**Slc9a7, Sodium/hydrogen exchanger, Rattus norvegicus**

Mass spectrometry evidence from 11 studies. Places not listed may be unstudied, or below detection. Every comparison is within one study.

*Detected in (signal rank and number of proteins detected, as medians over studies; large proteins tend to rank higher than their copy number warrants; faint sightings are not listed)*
spinal cord  no. 3200 of 6700 (2 studies, 2000 to 4300)
cerebellar white matter  no. 2800 of 4900 (1 study)
cerebellum molecular layer  no. 3100 of 5100 (1 study)
hippocampus  no. 4200 of 8000 (3 studies, 3600 to 4400)
INS-1E cells  no. 5000 of 10000 (1 study)
NR8383 cells  no. 4000 of 6000 (1 study)
neurointermediate lobe of pituitary  no. 4800 of 7000 (1 study)

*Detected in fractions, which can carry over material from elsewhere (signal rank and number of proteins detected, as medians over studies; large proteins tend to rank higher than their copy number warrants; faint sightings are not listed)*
brain, synaptic vesicles  no. 630 of 2300 (2 studies, 350 to 910)

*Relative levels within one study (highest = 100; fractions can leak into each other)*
fractions of INS-1E cells: membranes 100, whole 48, nucleus 33, cytoplasm 6

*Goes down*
NHE6 knockout vs wild type [hippocampus of young (1.5-month-old) male rats]: 1.5x (n=7)
NHE6 knockout vs wild type [hippocampus of 8.5-month-old male rats]: 1.4x (n=7)

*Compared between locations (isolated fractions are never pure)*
synaptic vesicle fraction vs synaptosome fraction [Rattus norvegicus brain]: 11x higher (n=3)
cytoplasm vs total lysate [Rattus norvegicus INS-1E cells]: 11x lower (n=3)
membrane fraction vs total lysate [Rattus norvegicus INS-1E cells]: 1.7x higher (n=3)